Title: CELE_ZK858.6 – Transmembrane 9 superfamily member in Caenorhabditis elegans

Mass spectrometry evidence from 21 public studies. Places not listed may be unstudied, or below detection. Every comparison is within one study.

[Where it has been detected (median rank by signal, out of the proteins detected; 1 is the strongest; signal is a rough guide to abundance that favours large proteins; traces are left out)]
  adult worm  rank 680 of 1900 (1 study)
  young adult  rank 1500 of 5200 (2 studies, 1300 to 1600)
  whole animal  rank 1900 of 5000 (3 studies, 1700 to 2600)
  embryo  rank 1200 of 1900 (1 study)
  intestine  rank 1400 of 2100 (1 study)
  whole body  rank 2200 of 5100 (4 studies, 1400 to 2600)
  whole organism  rank 2000 of 4100 (4 studies, 1800 to 3000)
  larva  rank 1900 of 3300 (1 study)

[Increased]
  single whole adult Caenorhabditis elegans worms; adult day 10 vs adult day 1: 2.2-fold (n=10)
  single whole adult Caenorhabditis elegans worms; adult day 10 vs adult day 5: 2.1-fold (n=10)

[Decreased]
  whole L1 larvae of Caenorhabditis elegans lin-52(n771) mutants; UV-B (60 mJ/cm2, 6 h) vs mock treatment: 1.6-fold (n=5)
  soluble fraction of lysate from non-synchronized hsp-17 deletion Caenorhabditis elegans heated at 37 °C; added Sip1 vs no added chaperone: 2.5-fold (n=4)

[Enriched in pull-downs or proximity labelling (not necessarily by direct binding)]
  streptavidin pull-downs from whole-worm lysates of Caenorhabditis elegans; SUTU-7::TurboID pull-down vs rab-3 promoter TurboID control pull-down: 26-fold (n=3)
  streptavidin pull-downs of biotinylated proteins from whole L4/young adult Caenorhabditis elegans MP3 strain; SUTU-7::TurboID pull-down in maco-1 mutant vs SEC-61.B TurboID control: 2.1-fold (n=3)

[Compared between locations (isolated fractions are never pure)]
  Caenorhabditis elegans; gonad vs intestine, single-worm tissue: 4.7-fold lower (n=6)
  Caenorhabditis elegans; gonad vs intestine, tissue pooled from five worms: 9.8-fold lower (n=4)